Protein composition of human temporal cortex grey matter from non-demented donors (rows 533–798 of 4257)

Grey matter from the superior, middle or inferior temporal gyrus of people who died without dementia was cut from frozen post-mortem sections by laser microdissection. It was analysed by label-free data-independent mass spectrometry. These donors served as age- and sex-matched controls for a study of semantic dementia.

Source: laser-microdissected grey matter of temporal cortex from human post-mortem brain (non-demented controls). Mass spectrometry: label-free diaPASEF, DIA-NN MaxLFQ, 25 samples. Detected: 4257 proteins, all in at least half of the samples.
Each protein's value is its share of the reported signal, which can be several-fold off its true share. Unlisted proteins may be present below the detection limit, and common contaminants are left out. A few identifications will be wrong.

533. DDX1, ATP-dependent RNA helicase DDX1 | 0.032%
534. ALDH4A1, Delta-1-pyrroline-5-carboxylate dehydrogenase, mitochondrial | 0.032%
535. STX7, Syntaxin-7 | 0.032%
536. KIF2A, Kinesin-like protein KIF2A | 0.032%
537. KPNB1, Importin subunit beta-1 | 0.032%
538. AFG3L2, Mitochondrial inner membrane m-AAA protease component AFG3L2 | 0.031%
539. PDCD6IP, Programmed cell death 6-interacting protein | 0.031%
540. FDPS, Farnesyl pyrophosphate synthase | 0.031%
541. CD200, OX-2 membrane glycoprotein | 0.031%
542. SMAP1, Stromal membrane-associated protein 1 | 0.031%
543. CALR, Calreticulin | 0.031%
544. CAPZA2, F-actin-capping protein subunit alpha-2 | 0.031%
545. PRNP, Major prion protein | 0.031%
546. PCMT1, Protein-L-isoaspartate(D-aspartate) O-methyltransferase | 0.031%
547. MYH10, Myosin-10 | 0.031%
548. RMDN3, Regulator of microtubule dynamics protein 3 | 0.031%
549. SCARB2, Lysosome membrane protein 2 | 0.031%
550. ARL8B, ADP-ribosylation factor-like protein 8B | 0.031%
551. CCT4, T-complex protein 1 subunit delta | 0.031%
552. FAM162A, Protein FAM162A | 0.03%
553. EPPK1/PLEC, Epiplakin | 0.03%
554. FARSB, Phenylalanine--tRNA ligase beta subunit | 0.03%
555. SOD2, Superoxide dismutase [Mn], mitochondrial | 0.03%
556. TOM1L2, TOM1-like protein 2 | 0.03%
557. CCT7, T-complex protein 1 subunit eta | 0.03%
558. SLC2A1, Solute carrier family 2, facilitated glucose transporter member 1 | 0.03%
559. IDH3B, Isocitrate dehydrogenase [NAD] subunit beta, mitochondrial | 0.029%
560. CHCHD3, MICOS complex subunit MIC19 | 0.029%
561. PRKCB, Protein kinase C beta type | 0.029%
562. GSN, Gelsolin | 0.029%
563. ALB, Albumin | 0.029%
564. DLST, Dihydrolipoyllysine-residue succinyltransferase component of 2-oxoglutarate dehydrogenase complex, mitochondrial | 0.029%
565. PSD3, PH and SEC7 domain-containing protein 3 | 0.029%
566. AHNAK2, Protein AHNAK2 | 0.029%
567. OXR1, Oxidation resistance protein 1 | 0.029%
568. GRIA2, Glutamate receptor 2 | 0.029%
569. PAFAH1B3, Platelet-activating factor acetylhydrolase IB subunit alpha1 | 0.029%
570. ACTN2, Alpha-actinin-2 | 0.029%
571. ACTR1B/ACTR1A, Beta-centractin | 0.028%
572. NAP1L1, Nucleosome assembly protein 1-like 1 | 0.028%
573. CADM1, Cell adhesion molecule 1 | 0.028%
574. SCAMP1, Secretory carrier-associated membrane protein 1 | 0.028%
575. NECAB1, N-terminal EF-hand calcium-binding protein 1 | 0.028%
576. ATP6V0D2, V-type proton ATPase subunit d 2 | 0.028%
577. PC, Pyruvate carboxylase, mitochondrial | 0.028%
578. DYNC1I1, Cytoplasmic dynein 1 intermediate chain 1 | 0.028%
579. NCALD, Neurocalcin-delta | 0.028%
580. AK4, Adenylate kinase 4, mitochondrial | 0.028%
581. NDUFB5, NADH dehydrogenase [ubiquinone] 1 beta subcomplex subunit 5, mitochondrial | 0.028%
582. ACLY, ATP-citrate synthase | 0.028%
583. STXBP5, Syntaxin-binding protein 5 | 0.028%
584. ATP2B3, Plasma membrane calcium-transporting ATPase 3 | 0.028%
585. SCN3B, Sodium channel regulatory subunit beta-3 | 0.028%
586. NAPG, Gamma-soluble NSF attachment protein | 0.027%
587. SLC4A4, Electrogenic sodium bicarbonate cotransporter 1 | 0.027%
588. PSMC3, 26S proteasome regulatory subunit 6A | 0.027%
589. RPSA, Small ribosomal subunit protein uS2 | 0.027%
590. RAB4B, Ras-related protein Rab-4B | 0.027%
591. SCN2B, Sodium channel regulatory subunit beta-2 | 0.027%
592. KIF5C, Kinesin heavy chain isoform 5C | 0.027%
593. SEPTIN6, Septin-6 | 0.027%
594. FABP3, Fatty acid-binding protein, heart | 0.027%
595. TTYH1, Protein tweety homolog 1 | 0.027%
596. RAB5A, Ras-related protein Rab-5A | 0.027%
597. AGAP3, Arf-GAP with GTPase, ANK repeat and PH domain-containing protein 3 | 0.027%
598. PLPP3, Phospholipid phosphatase 3 | 0.027%
599. SVIP, Small VCP/p97-interacting protein | 0.027%
600. NECTIN1, Nectin-1 | 0.027%
601. SDHA, Succinate dehydrogenase [ubiquinone] flavoprotein subunit, mitochondrial | 0.026%
602. DIRAS1, GTP-binding protein Di-Ras1 | 0.026%
603. RPL7, Large ribosomal subunit protein uL30 | 0.026%
604. TLN2, Talin-2 | 0.026%
605. NBEA, Neurobeachin | 0.026%
606. GJA1, Gap junction alpha-1 protein | 0.026%
607. AP1G1, AP-1 complex subunit gamma-1 | 0.026%
608. CTNNB1, Catenin beta-1 | 0.026%
609. AP3B2, AP-3 complex subunit beta-2 | 0.026%
610. EPB41L2, Band 4.1-like protein 2 | 0.026%
611. PPP1R7, Protein phosphatase 1 regulatory subunit 7 | 0.026%
612. SEC22B, Vesicle-trafficking protein SEC22b | 0.026%
613. RAB5B, Ras-related protein Rab-5B | 0.026%
614. KCNAB2, Voltage-gated potassium channel subunit beta-2 | 0.026%
615. TMED9, Transmembrane emp24 domain-containing protein 9 | 0.026%
616. PAFAH1B2, Platelet-activating factor acetylhydrolase IB subunit alpha2 | 0.025%
617. HNRNPM, Heterogeneous nuclear ribonucleoprotein M | 0.025%
618. TMEM65, Transmembrane protein 65 | 0.025%
619. PSMC2, 26S proteasome regulatory subunit 7 | 0.025%
620. KIAA0513, Uncharacterized protein KIAA0513 | 0.025%
621. ARL3, ADP-ribosylation factor-like protein 3 | 0.025%
622. FASN, Fatty acid synthase | 0.025%
623. GMFB, Glia maturation factor beta | 0.025%
624. LRRC47, Leucine-rich repeat-containing protein 47 | 0.025%
625. NDUFA6, NADH dehydrogenase [ubiquinone] 1 alpha subcomplex subunit 6 | 0.025%
626. MT-ND1, NADH-ubiquinone oxidoreductase chain 1 | 0.025%
627. RAB6B, Ras-related protein Rab-6B | 0.025%
628. DPYSL4, Dihydropyrimidinase-related protein 4 | 0.025%
629. NDUFS7, NADH dehydrogenase [ubiquinone] iron-sulfur protein 7, mitochondrial | 0.025%
630. GSTM3, Glutathione S-transferase Mu 3 | 0.025%
631. RPL13, Large ribosomal subunit protein eL13 | 0.025%
632. CRYL1, Lambda-crystallin homolog | 0.025%
633. UQCR10, Cytochrome b-c1 complex subunit 9 | 0.025%
634. VAPA, Vesicle-associated membrane protein-associated protein A | 0.025%
635. DNAJB6, DnaJ homolog subfamily B member 6 | 0.025%
636. CISD1, CDGSH iron-sulfur domain-containing protein 1 | 0.025%
637. ADAP1, Arf-GAP with dual PH domain-containing protein 1 | 0.025%
638. CORO1B, Coronin-1B | 0.025%
639. DCLK2, Serine/threonine-protein kinase DCLK2 | 0.025%
640. RAB23, Ras-related protein Rab-23 | 0.024%
641. RPL27, Large ribosomal subunit protein eL27 | 0.024%
642. WDR37, WD repeat-containing protein 37 | 0.024%
643. ETFA, Electron transfer flavoprotein subunit alpha, mitochondrial | 0.024%
644. DIRAS2, GTP-binding protein Di-Ras2 | 0.024%
645. STOM, Stomatin | 0.024%
646. JAM3, Junctional adhesion molecule C | 0.024%
647. SKP1, S-phase kinase-associated protein 1 | 0.024%
648. ALDH9A1, 4-trimethylaminobutyraldehyde dehydrogenase | 0.024%
649. EFHD2, EF-hand domain-containing protein D2 | 0.024%
650. RAB3C, Ras-related protein Rab-3C | 0.024%
651. PGLS, 6-phosphogluconolactonase | 0.024%
652. RPL11, Large ribosomal subunit protein uL5 | 0.024%
653. ST13/ST13P5, Hsc70-interacting protein | 0.024%
654. CUL3, Cullin-3 | 0.024%
655. ANKS1B, Ankyrin repeat and sterile alpha motif domain-containing protein 1B | 0.024%
656. DMXL2, DmX-like protein 2 | 0.024%
657. RPLP0, Large ribosomal subunit protein uL10 | 0.024%
658. PCYOX1, Prenylcysteine oxidase 1 | 0.024%
659. LONP1, Lon protease homolog, mitochondrial | 0.024%
660. OLA1, Obg-like ATPase 1 | 0.024%
661. RPL23A, Large ribosomal subunit protein uL23 | 0.024%
662. GANAB, Neutral alpha-glucosidase AB | 0.023%
663. STX12, Syntaxin-12 | 0.023%
664. LAMP2, Lysosome-associated membrane glycoprotein 2 | 0.023%
665. SLC30A3, Probable proton-coupled zinc antiporter SLC30A3 | 0.023%
666. MPC2, Mitochondrial pyruvate carrier 2 | 0.023%
667. PGD, 6-phosphogluconate dehydrogenase, decarboxylating | 0.023%
668. DLG2, Disks large homolog 2 | 0.023%
669. EEF1D, Elongation factor 1-delta | 0.023%
670. ACAA2, 3-ketoacyl-CoA thiolase, mitochondrial | 0.023%
671. CDH13, Cadherin-13 | 0.023%
672. DUSP3, Dual specificity protein phosphatase 3 | 0.023%
673. MFF, Mitochondrial fission factor | 0.023%
674. CNRIP1, CB1 cannabinoid receptor-interacting protein 1 | 0.023%
675. MT-ND4, NADH-ubiquinone oxidoreductase chain 4 | 0.023%
676. NME1, Nucleoside diphosphate kinase A | 0.023%
677. SNTA1, Alpha-1-syntrophin | 0.023%
678. SNCA, Alpha-synuclein | 0.023%
679. PSMD13, 26S proteasome non-ATPase regulatory subunit 13 | 0.023%
680. ARL8A, ADP-ribosylation factor-like protein 8A | 0.023%
681. HP, Haptoglobin | 0.023%, seen in 22 of 25
682. AHSA1, Activator of 90 kDa heat shock protein ATPase homolog 1 | 0.023%
683. TPD52, Tumor protein D52 | 0.022%
684. MRAS, Ras-related protein M-Ras | 0.022%
685. BDH1, D-beta-hydroxybutyrate dehydrogenase, mitochondrial | 0.022%
686. AP1M1, AP-1 complex subunit mu-1 | 0.022%
687. COX7A2L, Cytochrome c oxidase subunit 7A2-like, mitochondrial | 0.022%
688. CAB39, Calcium-binding protein 39 | 0.022%
689. SYN3, Synapsin-3 | 0.022%
690. KLC1, Kinesin light chain 1 | 0.022%
691. DNM2, Dynamin-2 | 0.022%
692. BSCL2, Seipin | 0.022%
693. DCTN3, Dynactin subunit 3 | 0.022%
694. TMX4, Thioredoxin-related transmembrane protein 4 | 0.022%
695. WDR7, WD repeat-containing protein 7 | 0.022%
696. RPL22, Large ribosomal subunit protein eL22 | 0.022%
697. MYH9, Myosin-9 | 0.022%
698. CYB5R1, NADH-cytochrome b5 reductase 1 | 0.022%
699. TMEM11, Transmembrane protein 11, mitochondrial | 0.022%
700. OGA, Protein O-GlcNAcase | 0.022%
701. RAB6A, Ras-related protein Rab-6A | 0.022%
702. RPL4, Large ribosomal subunit protein uL4 | 0.022%
703. PDE1A, Dual specificity calcium/calmodulin-dependent 3',5'-cyclic nucleotide phosphodiesterase 1A | 0.022%
704. RPS15A, Small ribosomal subunit protein uS8 | 0.022%
705. GNAI3, Guanine nucleotide-binding protein G(i) subunit alpha-3 | 0.022%
706. SYT12, Synaptotagmin-12 | 0.022%
707. DPYSL3, Dihydropyrimidinase-related protein 3 | 0.022%
708. HSPA4L, Heat shock 70 kDa protein 4L | 0.022%
709. LIN7A, Protein lin-7 homolog A | 0.022%
710. PDK3, [Pyruvate dehydrogenase (acetyl-transferring)] kinase isozyme 3, mitochondrial | 0.022%
711. RGS7, Regulator of G-protein signaling 7 | 0.022%
712. CTTN, Src substrate cortactin | 0.022%
713. TBCB, Tubulin-folding cofactor B | 0.022%
714. HYOU1, Hypoxia up-regulated protein 1 | 0.021%
715. SEPTIN2, Septin-2 | 0.021%
716. RAPGEF2, Rap guanine nucleotide exchange factor 2 | 0.021%
717. PSMC1, 26S proteasome regulatory subunit 4 | 0.021%
718. CA4, Carbonic anhydrase 4 | 0.021%
719. PRKAR2A, cAMP-dependent protein kinase type II-alpha regulatory subunit | 0.021%
720. CORO2B, Coronin-2B | 0.021%
721. MBLAC2, Acyl-coenzyme A thioesterase MBLAC2 | 0.021%
722. TMED10, Transmembrane emp24 domain-containing protein 10 | 0.021%
723. AAK1, AP2-associated protein kinase 1 | 0.021%
724. PSMD12, 26S proteasome non-ATPase regulatory subunit 12 | 0.021%
725. MADD, MAP kinase-activating death domain protein | 0.021%
726. XRCC5, X-ray repair cross-complementing protein 5 | 0.021%
727. NCL, Nucleolin | 0.021%
728. NDUFB9, NADH dehydrogenase [ubiquinone] 1 beta subcomplex subunit 9 | 0.021%
729. PITHD1, PITH domain-containing protein 1 | 0.021%
730. PRKCA, Protein kinase C alpha type | 0.021%
731. DGKB, Diacylglycerol kinase beta | 0.021%, seen in 23 of 25
732. ATAD3B/ATAD3A, ATPase family AAA domain-containing protein 3B | 0.021%
733. SFXN5, Sideroflexin-5 | 0.021%
734. EIF5, Eukaryotic translation initiation factor 5 | 0.021%
735. GARS1, Glycine--tRNA ligase | 0.021%
736. WASF1, Actin-binding protein WASF1 | 0.021%
737. ATAD3A, ATPase family AAA domain-containing protein 3A | 0.021%
738. CLASP2, CLIP-associating protein 2 | 0.02%
739. CDC37, Hsp90 co-chaperone Cdc37 | 0.02%
740. PPP2R5E, Serine/threonine-protein phosphatase 2A 56 kDa regulatory subunit epsilon isoform | 0.02%
741. ATIC, Bifunctional purine biosynthesis protein ATIC | 0.02%
742. PIP5K1C, Phosphatidylinositol 4-phosphate 5-kinase type-1 gamma | 0.02%
743. PPME1, Protein phosphatase methylesterase 1 | 0.02%
744. SCAI, Protein SCAI | 0.02%
745. HINT3, Adenosine 5'-monophosphoramidase HINT3 | 0.02%, seen in 24 of 25
746. CD81, CD81 antigen | 0.02%
747. TSFM, Elongation factor Ts, mitochondrial | 0.02%
748. LMNB2, Lamin-B2 | 0.02%
749. VTA1, Vacuolar protein sorting-associated protein VTA1 homolog | 0.02%
750. DLD, Dihydrolipoyl dehydrogenase, mitochondrial | 0.02%
751. ARHGEF2, Rho guanine nucleotide exchange factor 2 | 0.02%
752. COPS4, COP9 signalosome complex subunit 4 | 0.02%
753. PDHX, Pyruvate dehydrogenase protein X component, mitochondrial | 0.02%
754. DDB1, DNA damage-binding protein 1 | 0.02%
755. CNTNAP2, Contactin-associated protein-like 2 | 0.02%
756. PPP2R5D, Serine/threonine-protein phosphatase 2A 56 kDa regulatory subunit delta isoform | 0.02%
757. DDX3X/DDX3Y, ATP-dependent RNA helicase DDX3X | 0.02%
758. MT-CO1, Cytochrome c oxidase subunit 1 | 0.02%
759. PDIA6, Protein disulfide-isomerase A6 | 0.02%
760. LZTFL1, Leucine zipper transcription factor-like protein 1 | 0.02%
761. AGTPBP1, Cytosolic carboxypeptidase 1 | 0.02%
762. CKM, Creatine kinase M-type | 0.02%
763. MYO5C/MYO5B/MYO5A, Unconventional myosin-Vc | 0.02%
764. MYL12B/MYL12A, Myosin regulatory light chain 12B | 0.02%
765. OCIAD1, OCIA domain-containing protein 1 | 0.02%
766. LRRC57, Leucine-rich repeat-containing protein 57 | 0.02%
767. P4HB, Protein disulfide-isomerase | 0.02%
768. PDXP, Chronophin | 0.019%
769. VAPB, Vesicle-associated membrane protein-associated protein B/C | 0.019%
770. EIF4H, Eukaryotic translation initiation factor 4H | 0.019%
771. SND1, Staphylococcal nuclease domain-containing protein 1 | 0.019%
772. MYL6, Myosin light polypeptide 6 | 0.019%
773. TMOD2, Tropomodulin-2 | 0.019%
774. GSTP1, Glutathione S-transferase P | 0.019%
775. STXBP6, Syntaxin-binding protein 6 | 0.019%
776. OLFM1, Noelin | 0.019%
777. ACSL6, Long-chain-fatty-acid--CoA ligase 6 | 0.019%
778. LTA4H, Leukotriene A-4 hydrolase | 0.019%
779. ARL15, ADP-ribosylation factor-like protein 15 | 0.019%
780. SDHB, Succinate dehydrogenase [ubiquinone] iron-sulfur subunit, mitochondrial | 0.019%
781. SNX3, Sorting nexin-3 | 0.019%
782. ARF6, ADP-ribosylation factor 6 | 0.019%
783. ACTR3, Actin-related protein 3 | 0.019%
784. ERP29, Endoplasmic reticulum resident protein 29 | 0.019%
785. ENO2, Gamma-enolase | 0.019%
786. DBN1, Drebrin | 0.019%
787. RAB10, Ras-related protein Rab-10 | 0.019%
788. RHEB, GTP-binding protein Rheb | 0.019%
789. PYGM, Glycogen phosphorylase, muscle form | 0.019%
790. CKAP5, Cytoskeleton-associated protein 5 | 0.019%
791. CSRP1, Cysteine and glycine-rich protein 1 | 0.019%
792. GPS1, COP9 signalosome complex subunit 1 | 0.019%
793. EPS15L1, Epidermal growth factor receptor substrate 15-like 1 | 0.019%
794. HNRNPH3, Heterogeneous nuclear ribonucleoprotein H3 | 0.019%
795. DMTN, Dematin | 0.019%
796. LINGO1, Leucine-rich repeat and immunoglobulin-like domain-containing nogo receptor-interacting protein 1 | 0.019%
797. SYT7, Synaptotagmin-7 | 0.019%
798. PPP2CB, Serine/threonine-protein phosphatase 2A catalytic subunit beta isoform | 0.019%